## Proteins in a sonicated whole-cell lysate of Streptococcus oralis ATCC 9811 [1-242 of 971]

Streptococcus oralis is an early colonizer of oral biofilms that can break down the salivary mucin MUC5B. Cells of strain ATCC 9811 were grown overnight in brain heart infusion broth, separated from the medium and disrupted by sonication in SDS buffer, releasing intracellular and cell wall-attached proteins. The lysate was part of an experiment locating a mucin-degrading serine protease (MdpS) among cell, cell-surface and secreted fractions, and proteins were identified against a reference proteome of a related S. oralis strain.

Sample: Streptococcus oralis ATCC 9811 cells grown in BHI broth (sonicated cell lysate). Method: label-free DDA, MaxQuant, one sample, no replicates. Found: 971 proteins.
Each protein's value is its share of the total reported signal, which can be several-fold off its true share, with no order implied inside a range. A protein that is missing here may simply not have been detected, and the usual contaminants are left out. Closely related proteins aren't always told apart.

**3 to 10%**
Enolase (eno) [J5GR33]; Glyceraldehyde-3-phosphate dehydrogenase (gap) [J4UDV0]; Elongation factor Tu (tuf) [J4K8B4].

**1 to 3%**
Chaperone protein DnaK (dnaK) [J4TFL4]; Fructose-1,6-bisphosphate aldolase, class II (fba) [J4K9F9]; Elongation factor G (fusA) [J4K9H5]; Chaperonin GroEL (groL) [J4UE64]; S1 RNA binding domain protein (HMPREF1125_0635) [J4TF78]; Putative DNA protection during starvation protein (HMPREF1125_1457) [J4K9G7]; L-lactate dehydrogenase (ldh) [J5GJ99]; Phosphoglycerate kinase (pgk) [J4TFM0]; Pyruvate kinase (pyk) [J5GM88]; 50S ribosomal protein L7/L12 (rplL) [J4TEN8]; 30S ribosomal protein S4 (rpsD) [J5GQI3]; Trigger factor (tig) [J5GRY0].

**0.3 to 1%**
Acyl carrier protein (acpP) [J4THL0]; Alanine--tRNA ligase (alaS) [J5GSX0]; ATP synthase subunit alpha (atpA) [J5GJG8]; ATP synthase subunit beta (atpD) [J4K8D6]; Elongation factor P (efp) [J4THL7]; 3-oxoacyl-[acyl-carrier-protein] synthase 2 (fabF) [J4UG86]; Cell division protein FtsZ (ftsZ) [J5H4A2]; Glyceraldehyde-3-phosphate dehydrogenase (NADP+) (gapN) [J4K8E5]; Glutamine synthetase I alpha (glnA) [J5GV01].
6-phosphogluconate dehydrogenase, decarboxylating (gnd) [J5GZX6]; 2,3-bisphosphoglycerate-dependent phosphoglycerate mutase (gpmA) [J4KA51]; Inosine-5-monophosphate dehydrogenase (guaB) [J4UEP9]; Aldehyde-alcohol dehydrogenase (HMPREF1125_0197) [J4TF82]; Universal stress protein (HMPREF1125_0231) [J5GIN8]; Glutamate dehydrogenase (HMPREF1125_0584) [J4UDF7]; Basic membrane protein (HMPREF1125_0621) [J5GRX0]; Phosphoglucomutase/phosphomannomutase, alpha/beta/alpha domain I (HMPREF1125_0742) [J5GLS5]; Pyridine nucleotide-disulfide oxidoreductase (HMPREF1125_1445) [J5GS64].
ROK family protein (HMPREF1125_1535) [J4THF7]; Putative enoyl-[acyl-carrier-protein] reductase II (HMPREF1125_1585) [J5GZZ5]; Putative cross-wall-targeting lipoprotein signal (HMPREF1125_2026) [J4UE81]; Aminopeptidase (pepN) [J4UDQ7]; Formate acetyltransferase (pflB) [J4K9E2]; Glucose-6-phosphate isomerase (pgi) [J4TGQ2]; Foldase protein PrsA (prsA) [J4K8K7]; Manganese ABC transporter substrate-binding lipoprotein (psaA) [J4K9F2]; Phosphocarrier protein HPr (ptsH) [J4UDM1].
Phosphoenolpyruvate-protein phosphotransferase (ptsP) [J4UD60]; Ribosome hibernation promoting factor (raiA) [J4K7H4]; 50S ribosomal protein L1 (rplA) [J4UFU0]; 50S ribosomal protein L2 (rplB) [J5GJM0]; 50S ribosomal protein L4 (rplD) [J4TBM5]; 50S ribosomal protein L5 (rplE) [J5GJS5]; 50S ribosomal protein L6 (rplF) [J4UA44]; 50S ribosomal protein L10 (rplJ) [J4K8A4]; 50S ribosomal protein L11 (rplK) [J4TH45].
50S ribosomal protein L13 (rplM) [J4U9Q3]; 50S ribosomal protein L14 (rplN) [J5GJM9]; 50S ribosomal protein L15 (rplO) [J5GJR2]; 50S ribosomal protein L17 (rplQ) [J4UA77]; 50S ribosomal protein L19 (rplS) [J5GT64]; 50S ribosomal protein L20 (rplT) [J4UDN6]; 50S ribosomal protein L22 (rplV) [J4UA53]; 50S ribosomal protein L23 (rplW) [J4UA82]; 50S ribosomal protein L24 (rplX) [J5GJL3].
50S ribosomal protein L27 (rpmA) [J5GLR8]; 50S ribosomal protein L31 type B (rpmE) [J5GJQ6]; DNA-directed RNA polymerase subunit beta (rpoB) [J4TBP9]; DNA-directed RNA polymerase subunit beta (rpoC) [J4TBL9]; 30S ribosomal protein S2 (rpsB) [J4TG26]; 30S ribosomal protein S3 (rpsC) [J4TBL0]; 30S ribosomal protein S5 (rpsE) [J5GJP8]; 30S ribosomal protein S6 (rpsF) [J4UDD4]; 30S ribosomal protein S7 (rpsG) [J4UFX2].
30S ribosomal protein S8 (rpsH) [J5GCX8]; 30S ribosomal protein S10 (rpsJ) [J4K7B8]; 30S ribosomal protein S12 (rpsL) [J5GZC1]; 30S ribosomal protein S13 (rpsM) [J5GJN5]; 30S ribosomal protein S19 (rpsS) [J4K7C4]; Protein translocase subunit SecA (secA) [J4UH51]; Pyruvate oxidase (spxB) [J5GZN6]; Transketolase (tkt) [J5GMB9]; Triosephosphate isomerase (tpiA) [J4UG97].

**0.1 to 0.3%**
Biotin carboxylase (accC) [J5GSZ3]; Acetate kinase (ackA) [J5GEZ2]; Adenylate kinase (adk) [J5GJU6]; Alanine dehydrogenase (ald) [J5GRT4]; Oligopeptide-binding protein AmiA (amiA_1) [J4U9R7]; Arginine--tRNA ligase (argS) [J4K8T2]; Asparagine--tRNA ligase (asnS) [J4UDR3]; Aspartate--tRNA ligase (aspS) [J4K977]; ATP synthase gamma chain (atpG) [J5GTY6]; Carbamoyl-phosphate synthase large chain (carB) [J4K8G0]; Catabolite control protein A (ccpA) [J4U9S0]; ATP-dependent Clp protease ATP-binding subunit ClpE (clpE) [J5H0C5]; ATP-dependent Clp protease proteolytic subunit (clpP) [J4THI6]; 2,3,4,5-tetrahydropyridine-2,6-dicarboxylate N-acetyltransferase (dapD) [J4UFC6]; Phosphopentomutase (deoB) [J4UD38]; GTPase Era (era) [J4UCS9]; Septation ring formation regulator EzrA (ezrA) [J4K9G9]; 3-oxoacyl-[acyl-carrier-protein] reductase (fabG) [J4UG18].
Ribosome-recycling factor (frr) [J4UD44]; Cell division protein FtsA (ftsA) [J4KA48]; UDP-glucose 4-epimerase (galE_1) [J4TEW4]; Aspartyl/glutamyl-tRNA(Asn/Gln) amidotransferase subunit B (gatB) [J5GYZ5]; Phosphoglucosamine mutase (glmM) [J4K8C0]; Glutamine--fructose-6-phosphate aminotransferase [isomerizing] (glmS) [J5GCT1]; Glutamate--tRNA ligase (gltX) [J5GQW2]; Serine hydroxymethyltransferase (glyA) [J5GS94]; Glycine--tRNA ligase alpha subunit (glyQ) [J4K8G6]; Glycine--tRNA ligase beta subunit (glyS) [J4TEN0]; Co-chaperonin GroES (groS) [J5GUV4]; Protein GrpE (grpE) [J4TFJ8]; GMP synthase [glutamine-hydrolyzing] (guaA) [J4TEX6]; ABC transporter, substrate-binding protein, family 3 (HMPREF1125_0123) [J4TFF4]; Lipoprotein (HMPREF1125_0124) [J4UE08]; Aminopeptidase C domain protein (HMPREF1125_0213) [J5GIL3]; PTS system, mannose/fructose/sorbose family, IID component (HMPREF1125_0216) [J4TB64]; PTS system mannose-specific EIIAB component (HMPREF1125_0218) [J4K763].
Flavin reductase (HMPREF1125_0381) [J4TET3]; Flavin reductase (HMPREF1125_0382) [J5GJE2]; Phosphoenolpyruvate-dependent sugar PTS family porter, EIIA 2 (HMPREF1125_0405) [J4TEU5]; LemA family protein (HMPREF1125_0420) [J5GLX2]; PF11240 family protein (HMPREF1125_0436) [J4UDQ1]; ABC transporter, permease protein (HMPREF1125_0709) [J4TEJ4]; Putative bacteriocin transport accessory protein (HMPREF1125_0741) [J4UD97]; PF06207 family protein (HMPREF1125_0834) [J4UDR0]; Response regulator receiver domain protein (HMPREF1125_0971) [J4TEY4]; Alpha-1,4 glucan phosphorylase (HMPREF1125_1214) [J5GY23]; Glucokinase (HMPREF1125_1223) [J4U9X8]; DegT/DnrJ/EryC1/StrS aminotransferase family protein (HMPREF1125_1303) [J4K9V8]; PF08860 domain protein (HMPREF1125_1367) [J4K9F3]; Receptor family ligand-binding protein (HMPREF1125_1384) [J4K9K6]; Xaa-Pro dipeptidase (HMPREF1125_1450) [J4UG59]; Peptidase family M13 (HMPREF1125_1501) [J5GZ17]; ABC transporter, ATP-binding protein (HMPREF1125_1510) [J4TH28]; Enoyl-CoA hydratase/isomerase family protein (HMPREF1125_1589) [J4THJ1].
Aspartokinase (HMPREF1125_1590) [J5GZA5]; UPF0371 protein HMPREF1125_1649 (HMPREF1125_1649) [J4TH49]; ATPase, AAA family (HMPREF1125_1656) [J5H056]; SPFH domain/Band 7 family protein (HMPREF1125_1664) [J5H097]; DAK2 domain fusion protein YloV (HMPREF1125_1680) [J5GTA2]; UbiC transcription regulator-associated domain protein (HMPREF1125_1780) [J4K982]; DNA-binding protein HU (hup) [J4TEI8]; Isoleucine--tRNA ligase (ileS) [J4TIZ7]; Ketol-acid reductoisomerase (NADP(+)) (ilvC) [J4K9H4]; Dihydroxy-acid dehydratase (ilvD) [J4TGK0]; Translation initiation factor IF-2 (infB) [J5GUU4]; Tagatose 1,6-diphosphate aldolase (lacD_1) [J4K8E8]; Leucine--tRNA ligase (leuS) [J4K7B3]; Lysine--tRNA ligase (lysS) [J4K8D7]; Maltodextrin-binding protein (mdxE) [J4K987]; Methionine--tRNA ligase (metG) [J4K8L8]; S-adenosylmethionine synthase (metK) [J4TH58]; NADH oxidase (noxE) [J5GQZ0].
Ribonucleoside-diphosphate reductase (nrdE_2) [J4K8F5]; Transcription termination/antitermination protein NusA (nusA) [J4UE44]; Transcription termination/antitermination protein NusG (nusG) [J5GU20]; Glutamyl aminopeptidase (pepA) [J4K8V1]; ATP-dependent 6-phosphofructokinase (pfkA) [J5GTD4]; Phenylalanine--tRNA ligase beta subunit (pheT) [J4U9R5]; Nicotinate phosphoribosyltransferase (pncB) [J5GLG9]; Probable manganese-dependent inorganic pyrophosphatase (ppaC) [J4K7L2]; Phosphoenolpyruvate carboxylase (ppc) [J5GR56]; Proline--tRNA ligase (proS) [J5GD07]; Ribose-phosphate pyrophosphokinase (prs_2) [J5GXS1]; phosphate acetyltransferase (pta) [J4TF75]; Uridylate kinase (pyrH) [J5GKV9]; Ribonuclease J (rnjA) [J4UE35]; 50S ribosomal protein L3 (rplC) [J4K7D2]; 50S ribosomal protein L16 (rplP) [J4TBN5]; 50S ribosomal protein L28 (rpmB) [J4TH72]; 50S ribosomal protein L29 (rpmC) [J4K7D3].
50S ribosomal protein L30 (rpmD) [J5GJE5]; 50S ribosomal protein L32 (rpmF) [J4TGN1]; 50S ribosomal protein L33 (rpmG) [J4K966]; 50S ribosomal protein L36 (rpmJ) [J4K7B2]; DNA-directed RNA polymerase subunit alpha (rpoA) [J4K7C8]; 30S ribosomal protein S9 (rpsI) [J4K773]; 30S ribosomal protein S11 (rpsK) [J4TBJ6]; 30S ribosomal protein S15 (rpsO) [J5H496]; 30S ribosomal protein S16 (rpsP) [J5GTZ0]; 30S ribosomal protein S18 (rpsR) [J4K8F8]; 30S ribosomal protein S21 (rpsU) [J4UDJ1]; 30S ribosomal protein S14 type Z (rpsZ) [J5GCM6]; Oligopeptide-binding protein SarA (sarA_1) [J4K7K7]; Serine--tRNA ligase (serS) [J4K9E1]; FeS assembly protein SufB (sufB) [J4UDI3]; FeS assembly ATPase SufC (sufC) [J4TE45]; Threonine--tRNA ligase (thrS) [J4TH18]; Thioredoxin (trxA) [J5GVG3].
Elongation factor Ts (tsf) [J5GWB6]; 50S ribosomal subunit assembly factor BipA (typA) [J4THK7]; Tyrosine--tRNA ligase (tyrS) [J4K986]; Uracil phosphoribosyltransferase (upp) [J4UFS5]; Valine--tRNA ligase (valS) [J4TFI5]; Ribosome-binding ATPase YchF (ychF) [J4K908].

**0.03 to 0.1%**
Aspartate--ammonia ligase (asnA) [J4K767]; Aminotransferase (aspC) [J4UD95]; ATP-dependent Clp protease ATP-binding subunit ClpX (clpX) [J4K8H7]; D-alanine--D-alanine ligase (ddl) [J4UHX6]; Peptide deformylase (def_2) [J4TEX3]; Purine nucleoside phosphorylase DeoD-type (deoD) [J4K8H8]; Chaperone protein DnaJ (dnaJ) [J5GV70]; Beta sliding clamp (dnaN) [J4UEN8].
3-hydroxyacyl-[acyl-carrier-protein] dehydratase FabZ (fabZ) [J4UG57]; Cell division ATP-binding protein FtsE (ftsE) [J5GT04]; UTP--glucose-1-phosphate uridylyltransferase (galU) [J4UFC9]; Glutamyl-tRNA(Gln) amidotransferase subunit A (gatA) [J4THE1]; Glutamine ABC transporter, ATP-binding protein GlnQ (glnQ) [J4THH0]; DNA gyrase subunit A (gyrA) [J4UDF3]; ATP-dependent zinc metalloprotease FtsH (hflB) [J5GWC2]; Histidine--tRNA ligase (hisS) [J4TGK7].
Polysaccharide biosynthesis protein (HMPREF1125_0094) [J5GUS0]; KH domain protein (HMPREF1125_0203) [J5GMB3]; Oligopeptide ABC transporter, oligopeptide-binding protein (HMPREF1125_0326) [J5GSF7]; Homoserine dehydrogenase (HMPREF1125_0514) [J4K8J8]; ABC transporter, ATP-binding protein (HMPREF1125_1117) [J5GWF4]; ABC transporter, ATP-binding protein (HMPREF1125_1265) [J4UH96]; CBS domain protein (HMPREF1125_1375) [J5GSF3]; M42 glutamyl aminopeptidase (HMPREF1125_1468) [J4K9K9].
Nitroreductase family protein (HMPREF1125_1475) [J4K9J6]; Hydroxymethylglutaryl-CoA synthase (HMPREF1125_1540) [J4UFR7]; Phosphoprotein phosphatase (HMPREF1125_1544) [J5GS86]; SPFH domain-band 7 family protein (HMPREF1125_1571) [J5GSL5]; Asp23 family protein (HMPREF1125_1573) [J4UFW0]; Serine protease (HMPREF1125_1623) [J4K9K3]; UPF0154 protein HMPREF1125_2046 (HMPREF1125_2046) [J4K8U5]; Hypoxanthine phosphoribosyltransferase (hpt) [J4K902].
L-lactate oxidase (lctO) [J4K9E7]; S-ribosylhomocysteine lyase (luxS) [J5H001]; UDP-N-acetylmuramate--L-alanine ligase (murC) [J4TCB3]; Oligoendopeptidase F (pepF_1) [J4TF54]; Aminopeptidase PepS (pepS) [J4U9Q6]; Dipeptidase PepV (pepV) [J4K9F1]; Tagatose-6-phosphate kinase (pfkB) [J5GRZ6]; Polyribonucleotide nucleotidyltransferase (pnp) [J4TH14].
Adenylosuccinate synthetase (purA) [J4K976]; Protein RecA (recA) [J4UG51]; Ribonuclease Y (rny) [J4K9G2]; 50S ribosomal protein L9 (rplI) [J5GKL5]; RNA polymerase sigma factor SigA (rpoD) [J4TEX9]; 30S ribosomal protein S17 (rpsQ) [J5GCK3]; Oligopeptide-binding protein SarA (sarA_2) [J5GSK7]; Threonine synthase (thrC) [J4TCI2].
Probable transcriptional regulatory protein HMPREF1125_1723 (yeeN) [J4THI4]; Glucose-6-phosphate 1-dehydrogenase (zwf) [J4UDG3].

Glycolytic enzymes lead the list, including glyceraldehyde-3-phosphate dehydrogenase, enolase, phosphoglycerate kinase, pyruvate kinase and L-lactate dehydrogenase, along with elongation factors Tu and G, chaperones and many ribosomal proteins. This fits a fermentative, lactic acid-producing streptococcus. Pyruvate oxidase (SpxB), which generates hydrogen peroxide in oral streptococci, also ranks fairly high.